# Peptidyl-prolyl cis-trans isomerase FKBP4 (FKBP4), Homo sapiens (entries 1 to 265 of 1329)

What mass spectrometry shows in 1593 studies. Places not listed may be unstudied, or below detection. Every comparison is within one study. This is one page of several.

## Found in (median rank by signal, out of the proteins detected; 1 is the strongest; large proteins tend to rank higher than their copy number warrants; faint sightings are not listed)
• MCF7 and T47D cells	rank 16 of 7400 (1 study)
• NT2-D1 cells	rank 27 of 4800 (1 study)
• GSC456 glioblastoma stem cells	rank 35 of 7000 (1 study)
• 2102Ep cells	rank 24 of 3200 (1 study)
• NCM460 cells	rank 17 of 1300 (1 study)
• mammary xenograft tumor (Homo sapiens with Mus musculus)	rank 45 of 8100 (1 study)
• U1 cells (Homo sapiens with Human immunodeficiency virus 1)	rank 57 of 6400 (1 study)
• T47D cells	rank 48 of 4300 (8 studies, middle half 36 to 64)
• LS1034 cells	rank 73 of 7900 (1 study)
• MEL202 R625G-DEG cells	rank 74 of 7900 (1 study)
• KG-1 cells	rank 67 of 6000 (1 study)
• HaCaT cells (Homo sapiens with Human alphaherpesvirus 1)	rank 66 of 5800 (1 study)
• HFFF2 cells (Homo sapiens with Human betaherpesvirus 5)	rank 73 of 6800 (1 study)
• KG-1a cells	rank 71 of 6000 (1 study)
• urothelial cells (Homo sapiens with BK polyomavirus)	rank 81 of 7500 (1 study)
• Kasumi-1 cells	rank 65 of 4500 (3 studies, 53 to 66)
• urothelial cells	rank 85 of 7500 (1 study)
• stem cell-derived cerebral organoids	rank 74 of 5600 (1 study)
• mammary epithelial and breast cancer cell lines	rank 67 of 4300 (1 study)
• BT-474 cells	rank 82 of 5800 (4 studies, 17 to 240)
• NT2 cells	rank 85 of 6100 (2 studies, 59 to 110)
• GP2d cells	rank 87 of 6200 (1 study)
• SeAx cells	rank 67 of 3500 (1 study)
• Ewing sarcoma cells	rank 100 of 7300 (1 study)
• 293T cells (Homo sapiens with Severe acute respiratory syndrome coronavirus 2)	rank 100 of 7600 (1 study)
• A549 cells (Homo sapiens with Simian adenovirus Y25 with Severe acute respiratory syndrome coronavirus 2)	rank 100 of 6400 (1 study)
• fibroblasts (Homo sapiens with human cytomegalovirus)	rank 110 of 6600 (1 study)
• LS180 cells	rank 140 of 11000 (1 study)
• TEX cells	rank 120 of 6800 (1 study)
• MCF7 cells	rank 92 of 4100 (38 studies, middle half 63 to 130)
• osteosarcoma cells	rank 120 of 7100 (1 study)
• NCI-H1568 cells	rank 130 of 7200 (1 study)
• iPSC-derived neuronal cells	rank 130 of 7600 (1 study)
• HLE-B3 cells	rank 100 of 4600 (1 study)
• prostate tumor orthograft (Homo sapiens with Mus musculus)	rank 85 of 3000 (1 study)
• KMS-34 cells	rank 110 of 4700 (1 study)
• MOLT-16 cells	rank 92 of 3400 (1 study)
• KM12L4a cells	rank 120 of 5600 (1 study)
• renal proximal tubular epithelial cells (Homo sapiens with BK polyomavirus)	rank 140 of 7500 (1 study)
• pancreatic cancer cell lines	rank 96 of 3500 (1 study)
• cervical squamous cell carcinoma cells	rank 130 of 6300 (1 study)
• KCNR cells	rank 160 of 8700 (1 study)
• HCC1937 cells	rank 110 of 4100 (1 study)
• head and neck squamous cell carcinoma tumor	rank 160 of 9200 (1 study)
• ML-2 cells	rank 130 of 5800 (1 study)
• MAST109 cells	rank 160 of 8700 (1 study)
• renal proximal tubular epithelial cells	rank 150 of 7500 (1 study)
• SK-N-BE(2) cells (Homo sapiens with Human alphaherpesvirus 3)	rank 130 of 5600 (1 study)
• KBM-7 cells	rank 150 of 7500 (1 study)
• Mast97 cells	rank 160 of 8700 (1 study)
• RD cells (Homo sapiens with Enterovirus A71)	rank 90 of 2600 (1 study)
• HEK293 Flp-In cells	rank 160 of 8400 (1 study)
• SNU-C5 cells (Homo sapiens with Escherichia coli)	rank 170 of 9100 (1 study)
• HEK293A cells	rank 120 of 4400 (1 study)
• naive pluripotent stem cells	rank 120 of 4300 (1 study)
• MDA-MB-436 cells	rank 76 of 1600 (1 study)
• LNCaP AI cells	rank 160 of 6700 (1 study)
• H1299 cells	rank 160 of 7300 (3 studies, 120 to 660)
• 293T cells	rank 140 of 5400 (2 studies, 100 to 180)
• ovarian clear cell carcinoma cells	rank 150 of 6100 (1 study)
• trophectoderm-like cells	rank 180 of 8600 (1 study)
• A673 cells	rank 150 of 5900 (2 studies, 97 to 200)
• HK-2 cells (Homo sapiens with Severe acute respiratory syndrome coronavirus 2)	rank 130 of 4300 (1 study)
• JeKo-1 cells	rank 150 of 5500 (1 study)
• Panc 10.05 cells	rank 150 of 5500 (1 study)
• luminal progenitor cells	rank 150 of 5800 (1 study)
• U2OS cells	rank 140 of 4800 (20 studies, middle half 69 to 220)
• SH-SY5Y cells	rank 170 of 7100 (16 studies, middle half 100 to 310)
• SIG-M5 cells	rank 160 of 5800 (1 study)
• SNU-C5 cells	rank 180 of 8000 (1 study)
• UT-7 cells	rank 160 of 5900 (1 study)
• Huh7 cells (Homo sapiens with SARS coronavirus)	rank 170 of 6500 (1 study)
• 1321N1 cells	rank 220 of 11000 (1 study)
• HCCLM3 cells	rank 160 of 5800 (1 study)
• HEL92.1.7 cells	rank 160 of 5800 (1 study)
• Expi293F cells	rank 120 of 3400 (1 study)
• UPMM3 cells	rank 120 of 3200 (1 study)
• Flp-In 293 cells	rank 190 of 7700 (1 study)
• SW480 cells	rank 180 of 6500 (9 studies, middle half 140 to 230)
• BT-549 cells	rank 170 of 5900 (4 studies, 54 to 540)
• Ewing sarcoma xenograft tumors (Homo sapiens with Mus musculus)	rank 160 of 5600 (1 study)
• oocytes	rank 96 of 1900 (1 study)
• T-REx-293 cells	rank 190 of 7100 (2 studies, 92 to 280)
• RKO cells	rank 160 of 5200 (9 studies, middle half 130 to 180)
• HAP1 cells	rank 190 of 7000 (12 studies, middle half 100 to 240)
• HCT116 cells	rank 160 of 5100 (34 studies, middle half 120 to 250)
• OCI-AML5 cells	rank 180 of 5900 (1 study)
• PL-21 cells	rank 170 of 5700 (1 study)
• OVCAR-8 cells	rank 180 of 6000 (3 studies, 96 to 530)
• LNCaP-abl cells	rank 100 of 1900 (1 study)
• low-grade serous ovarian carcinoma cell lines	rank 170 of 5500 (1 study)
• AC16 cells (Homo sapiens with Severe acute respiratory syndrome coronavirus 2)	rank 160 of 4400 (1 study)
• A549-hACE2 cells (Homo sapiens with Severe acute respiratory syndrome coronavirus 2)	rank 190 of 6700 (1 study)
• OCI-AML2 cells	rank 170 of 5200 (2 studies, 95 to 250)
• CaOV3 cells	rank 170 of 5000 (1 study)
• RC-K8 cells	rank 210 of 7800 (1 study)
• OECM-1 cells	rank 200 of 6700 (1 study)
• OCI-Ly1 cells	rank 220 of 7900 (1 study)
• Jurkat cells	rank 190 of 5900 (18 studies, middle half 120 to 310)
• K029A cells	rank 200 of 6600 (1 study)
• LPS141 cells	rank 200 of 6600 (1 study)
• VCaP cells	rank 190 of 6300 (2 studies, 32 to 360)
• Caco-2 cells (Homo sapiens with Severe acute respiratory syndrome coronavirus 2)	rank 180 of 5100 (4 studies, 110 to 180)
• U937 cells	rank 180 of 5400 (6 studies, 69 to 800)
• induced pluripotent stem cells	rank 210 of 7000 (20 studies, middle half 150 to 320)
• OV81.2 cells	rank 210 of 7200 (1 study)
• HFFF-TERT fibroblasts (Homo sapiens with Human betaherpesvirus 5)	rank 210 of 7000 (2 studies, 89 to 330)
• LNCaP cells	rank 180 of 5000 (8 studies, middle half 130 to 210)
• ME-1 cells	rank 190 of 5800 (1 study)
• SET-2 cells	rank 200 of 5900 (1 study)
• UPMM2 cells	rank 140 of 3000 (1 study)
• KARPAS-45 cells	rank 150 of 3400 (1 study)
• Caco-2 cells	rank 170 of 4500 (7 studies, 100 to 1000)
• PSN1 cells	rank 250 of 8900 (1 study)
• OKF6/TERT1 cells	rank 170 of 4100 (1 study)
• BxPC-3 cells	rank 150 of 3300 (3 studies, 150 to 210)
• JSQ-3 cells	rank 150 of 3300 (1 study)
• A549-ACE2 cells (Homo sapiens with Severe acute respiratory syndrome coronavirus 2)	rank 200 of 5700 (3 studies, 100 to 360)
• MDA-MB-231-LM2 cells	rank 200 of 5600 (1 study)
• A549-hACE2 cells	rank 220 of 6700 (1 study)
• SW1990 cells	rank 220 of 7000 (1 study)
• MOLT-4 cells	rank 200 of 5600 (2 studies, 160 to 240)
• cancer cell lines	rank 220 of 6900 (2 studies, 200 to 250)
• QBI-293 cells	rank 230 of 7000 (1 study)
• urothelial tumoroids	rank 170 of 3800 (1 study)
• A549-ACE2 cells	rank 200 of 5700 (3 studies, 140 to 320)
• NLF cells	rank 160 of 3600 (1 study)
• 92-1 cells	rank 150 of 2900 (1 study)
• A431/CCKBR cells	rank 160 of 3500 (1 study)
• LOUCY cells	rank 160 of 3600 (1 study)
• CCRF-CEM cells	rank 160 of 3600 (1 study)
• A549 cells	rank 220 of 6200 (33 studies, middle half 150 to 320)
• urothelial tumor cells	rank 170 of 3700 (1 study)
• MIA PaCa-2 cells	rank 200 of 5100 (13 studies, middle half 180 to 340)
• SCC13 cells	rank 180 of 4400 (1 study)
• NB1 cells	rank 250 of 8300 (2 studies, 110 to 400)
• cultured breast cell line	rank 230 of 6900 (1 study)
• midbrain organoids	rank 180 of 4400 (2 studies, 160 to 210)
• SK-N-BE(2) cells	rank 230 of 6600 (2 studies, 120 to 340)
• AMO-1 cells	rank 180 of 3900 (2 studies, 160 to 190)
• PLB-985 cells	rank 220 of 5900 (1 study)
• NCI-H23 cells	rank 210 of 5400 (2 studies, 110 to 320)
• HEK293 cells	rank 210 of 5300 (54 studies, middle half 100 to 280)
• D283 Med cells	rank 280 of 9600 (1 study)
• pluripotent stem cells	rank 220 of 5600 (1 study)
• C-28/I2 cells	rank 180 of 3800 (1 study)
• LS174T cells	rank 200 of 4700 (2 studies, 200 to 210)
• A549 cells (Homo sapiens with Severe acute respiratory syndrome coronavirus 2)	rank 190 of 4100 (4 studies, 120 to 270)
• HEK293T cells	rank 200 of 4700 (50 studies, middle half 140 to 280)
• BLM cells	rank 260 of 7700 (1 study)
• HPB-ALL cells	rank 170 of 3200 (1 study)
• LUHMES cells	rank 210 of 4700 (2 studies, 84 to 330)
• WPMY-1 cells	rank 170 of 3100 (1 study)
• A2780 cells	rank 240 of 6100 (4 studies, 220 to 590)
• Huh7 cells (Homo sapiens with MERS coronavirus)	rank 260 of 6900 (1 study)
• KM12SM cells	rank 250 of 6700 (1 study)
• H226 cells	rank 170 of 3100 (1 study)
• MNT-1 cells	rank 230 of 5800 (2 studies, 92 to 380)
• germinal vesicle oocytes	rank 240 of 6000 (1 study)
• cultured cancer cells	rank 280 of 8300 (1 study)
• Ishikawa cells	rank 230 of 5400 (2 studies, 180 to 280)
• cortical organoids	rank 220 of 4800 (5 studies, 140 to 430)
• NBL-S cells	rank 200 of 3900 (1 study)
• iPSC-derived neural stem cells (Homo sapiens with Zika virus)	rank 120 of 1500 (1 study)
• MD55A3 cells	rank 280 of 7700 (1 study)
• BT-20 cells	rank 250 of 6000 (2 studies, 140 to 360)
• imBMEP-A cells	rank 190 of 3500 (1 study)
• pancreatic β-like cell spheroids	rank 160 of 2400 (1 study)
• bladder cancer cell lines	rank 220 of 4900 (1 study)
• HL-60 cells	rank 220 of 4600 (6 studies, 76 to 790)
• WaGa cells (Homo sapiens with Merkel cell polyomavirus)	rank 210 of 4200 (1 study)
• EOL-1 cells	rank 250 of 5900 (1 study)
• PEER cells	rank 190 of 3400 (1 study)
• HPDE cells	rank 160 of 2500 (1 study)
• MFM223 and MDA-MB-231 cells	rank 270 of 6900 (1 study)
• telencephalic organoids	rank 250 of 5900 (1 study)
• NCI-H929 cells	rank 300 of 8500 (1 study)
• 22Rv1 cells	rank 230 of 5100 (9 studies, middle half 130 to 340)
• Calu-3 cells (Homo sapiens with Severe acute respiratory syndrome coronavirus 2)	rank 280 of 7400 (4 studies, 150 to 530)
• MKL-1 cells (Homo sapiens with Merkel cell polyomavirus)	rank 210 of 3900 (1 study)
• embryonic stem cells	rank 280 of 7100 (6 studies, 130 to 470)
• ovarian tumor	rank 280 of 7300 (3 studies, 240 to 870)
• SUIT-2 cells	rank 160 of 2300 (2 studies, 150 to 170)
• ALL-SIL cells	rank 190 of 3300 (1 study)
• colon cancer cells	rank 260 of 6100 (1 study)
• ERα-CALUX cells	rank 230 of 4700 (1 study)
• IMR-32 cells	rank 190 of 3200 (1 study)
• SW620 cells	rank 240 of 5000 (6 studies, 150 to 350)
• H4 neuroglioma cells	rank 200 of 3500 (1 study)
• ChiPS4 cells	rank 210 of 3900 (1 study)
• kidney tubular epithelial cells	rank 330 of 9200 (1 study)
• T-ALL cells	rank 240 of 4800 (2 studies, 68 to 410)
• Huh7 cells (Homo sapiens with Severe acute respiratory syndrome coronavirus 2)	rank 260 of 5900 (2 studies, 200 to 330)
• HBEC3-KT cells	rank 230 of 4600 (1 study)
• H9 embryonic stem cells	rank 230 of 4600 (1 study)
• 451Lu cells	rank 220 of 4000 (1 study)
• UPMD2 cells	rank 200 of 3200 (1 study)
• OCI-AML3 cells	rank 230 of 4300 (3 studies, 57 to 290)
• AC16 cells	rank 280 of 6500 (2 studies, 270 to 300)
• GAMG cells	rank 300 of 7000 (2 studies, 280 to 310)
• MV4-11 cells	rank 280 of 6300 (6 studies, 150 to 620)
• ACHN cells	rank 210 of 3400 (1 study)
• tumor pericytes	rank 270 of 5600 (1 study)
• iPS cells	rank 210 of 3400 (5 studies, 100 to 340)
• SK-N-SH cells (Homo sapiens with Severe acute respiratory syndrome coronavirus 2)	rank 250 of 4600 (1 study)
• SK-N-SH cells (Homo sapiens with West Nile virus)	rank 210 of 3200 (1 study)
• SK-N-SH cells (Homo sapiens with Japanese encephalitis virus)	rank 210 of 3200 (1 study)
• HFFF-TERT fibroblasts	rank 300 of 6900 (2 studies, 270 to 330)
• HPAC cells	rank 180 of 2400 (3 studies, 170 to 230)
• PL45 cells	rank 180 of 2500 (1 study)
• HFFF-TERT fibroblasts (Homo sapiens with Vaccinia virus)	rank 310 of 6900 (2 studies, 290 to 320)
• SUIT-2.028 cells	rank 150 of 1700 (1 study)
• T2 cells	rank 250 of 4700 (1 study)
• HD-MB03 cells	rank 240 of 4300 (2 studies, 190 to 300)
• VL-17A cells	rank 290 of 6100 (1 study)
• CD34+ hematopoietic stem/progenitor cells	rank 310 of 7000 (1 study)
• B-ALL cells	rank 160 of 1800 (1 study)
• diffuse intrinsic pontine glioma cells	rank 190 of 2600 (1 study)
• COR-L24 cells	rank 340 of 8500 (1 study)
• 2-cell embryo	rank 290 of 6100 (1 study)
• KM12C cells	rank 310 of 6800 (1 study)
• iPSC-derived cardiomyocyte differentiation culture	rank 250 of 4400 (1 study)
• OPM-2 cells	rank 340 of 8100 (1 study)
• SW480 and SW620 cells	rank 230 of 3700 (1 study)
• NCI-H1650 cells	rank 220 of 3300 (1 study)
• neuroblastoma cells	rank 150 of 1600 (3 studies, 77 to 520)
• Hep3B2.1-7 cells	rank 310 of 6600 (1 study)
• UM-UC-3 cells	rank 250 of 4100 (2 studies)
• iPSC-derived retinal pigment epithelium	rank 340 of 7600 (1 study)
• prostate cancer cells	rank 330 of 7100 (3 studies, 250 to 890)
• A549 cells (Homo sapiens with Influenza B virus)	rank 290 of 5300 (1 study)
• EGI-1 cells	rank 300 of 5800 (1 study)
• HCC827 cells	rank 260 of 4500 (2 studies, 160 to 370)
• SU.86.86 cells	rank 350 of 7900 (1 study)
• RT-112 cells	rank 200 of 2600 (2 studies, 150 to 260)
• RERF-LC-KJ cells	rank 230 of 3300 (1 study)
• PeTa cells	rank 240 of 3700 (1 study)
• HT-29 cells	rank 340 of 7100 (6 studies, 220 to 1100)
• medulloblastoma	rank 350 of 7700 (2 studies, 310 to 390)
• N/TERT keratinocytes	rank 280 of 4700 (1 study)
• A1847 cells	rank 270 of 4400 (1 study)
• choroid plexus organoids	rank 320 of 6300 (1 study)
• A549 cells (Homo sapiens with Influenza A virus)	rank 340 of 7100 (4 studies, 200 to 610)
• OCI cells	rank 220 of 2900 (1 study)
• MDA-MB-468 cells	rank 300 of 5600 (5 studies, 200 to 490)
• SUM159PT cells	rank 300 of 5600 (6 studies, 170 to 480)
• differentiated neural progenitor cells	rank 310 of 5900 (1 study)
• iPSC-derived midbrain progenitor cells	rank 330 of 6700 (1 study)
• low-grade serous ovarian cancer cells	rank 240 of 3400 (1 study)
• double-positive cells	rank 310 of 5800 (1 study)
• giant cell tumor of bone cells	rank 350 of 7000 (1 study)
• SK-N-SH cells	rank 240 of 3300 (1 study)
• NCI-H2030 cells	rank 310 of 5600 (2 studies, 220 to 410)
• internal thoracic artery endothelial cells	rank 230 of 3000 (1 study)
• WM-266-4 cells	rank 210 of 2500 (1 study)
• patient-derived tumoroids	rank 340 of 6600 (1 study)
• neurons	rank 320 of 5800 (1 study)
• SK-BR-3 cells	rank 310 of 5600 (3 studies, 59 to 380)
• NUGC cells	rank 200 of 2200 (1 study)
• ACH-3P cells	rank 220 of 2600 (1 study)
• OE19 cells	rank 240 of 3200 (1 study)
• testis	rank 260 of 3900 (2 studies, 220 to 310)
• lymphoblastoid cells	rank 260 of 3600 (2 studies, 110 to 400)
• placenta barrier model	rank 360 of 7000 (1 study)
• BE(2)-C cells	rank 320 of 5400 (2 studies, 250 to 390)